**rml-1, UTP--glucose-1-phosphate uridylyltransferase, Caenorhabditis elegans**

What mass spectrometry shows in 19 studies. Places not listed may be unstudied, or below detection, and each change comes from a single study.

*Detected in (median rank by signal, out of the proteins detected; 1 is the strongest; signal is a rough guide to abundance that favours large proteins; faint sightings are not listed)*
- whole animal: no. 260 of 5000 (3 studies, 230 to 380)
- whole worm: no. 180 of 1400 (1 study)
- embryo: no. 250 of 1900 (1 study)
- gonad: no. 390 of 2500 (1 study)
- whole organism: no. 590 of 4300 (4 studies, 270 to 2400)
- L4 larva: no. 440 of 1700 (1 study)
- whole body: no. 460 of 1200 (4 studies, 230 to 680)
- intestine: no. 610 of 2100 (1 study)
- adult worm: no. 790 of 2100 (1 study)

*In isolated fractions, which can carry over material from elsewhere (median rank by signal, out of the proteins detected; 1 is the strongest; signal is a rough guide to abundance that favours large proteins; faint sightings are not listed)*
- whole animal, insoluble fraction: no. 310 of 3900 (1 study)

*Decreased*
- single whole adult Caenorhabditis elegans worms; adult day 10 vs adult day 1: 1.5-fold (n=10)
- single whole adult Caenorhabditis elegans worms; adult day 10 vs adult day 5: 1.9-fold (n=10)
- insoluble protein aggregates from Caenorhabditis elegans; day 6 vs day 0, wild type: 1.7-fold (n=3)

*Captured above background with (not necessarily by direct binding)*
- immunoprecipitates from wild-type Caenorhabditis elegans at day 5 of adulthood; anti-Lys48-linked polyubiquitin IP vs anti-FLAG control IP: 4.1-fold (n=3)
- TurboID proximity-labelling pull-downs from adult Caenorhabditis elegans; TurboID::NPP-14 pull-down vs TurboID::PIE-1 3'UTR control: 2.4-fold (n=3)

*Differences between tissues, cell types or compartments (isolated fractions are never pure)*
- Caenorhabditis elegans; gonad vs intestine: 2.8-fold higher (n=3)